**TMED4 – Transmembrane p24 trafficking protein 4, Bos taurus**

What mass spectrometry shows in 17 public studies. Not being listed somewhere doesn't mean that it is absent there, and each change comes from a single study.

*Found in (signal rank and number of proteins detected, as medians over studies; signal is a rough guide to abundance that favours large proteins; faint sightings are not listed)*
anterior pituitary: rank 330 of 3800 (1 study)
testis: rank 460 of 4400 (1 study)
cumulus cells: rank 320 of 2100 (1 study)
embryo: rank 540 of 1700 (1 study)
rumen epithelium: rank 940 of 3000 (1 study)
8-12 cell embryo: rank 740 of 1600 (1 study)
4-6 cell embryo: rank 820 of 1600 (1 study)
arcuate nucleus: rank 1400 of 4300 (1 study)
corpus luteum: rank 920 of 1700 (1 study)
kidney: rank 1700 of 5200 (1 study)
milk somatic cells: rank 900 of 1500 (1 study)
blastocyst: rank 1100 of 2200 (2 studies, 980 to 1200)
myoblasts: rank 1600 of 4800 (1 study)
granulosa cells: rank 1800 of 4100 (1 study)
MDBK cells (Bos taurus with Caprine alphaherpesvirus 1): rank 1900 of 3100 (1 study)
MDBK cells: rank 1900 of 3100 (1 study)

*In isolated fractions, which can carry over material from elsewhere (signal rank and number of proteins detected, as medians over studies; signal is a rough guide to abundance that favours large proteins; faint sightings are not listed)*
rod outer segments, membranes: rank 480 of 2900 (1 study)
oviduct, decellularized extracellular matrix: rank 510 of 2500 (1 study)
heart, mitochondria: rank 800 of 3500 (1 study)

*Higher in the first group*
conventional differentiation medium vs undifferentiated myoblasts in myoblast medium — primary bovine myoblast lines derived from skeletal muscle and expanded in culture — 1.5x (n=2)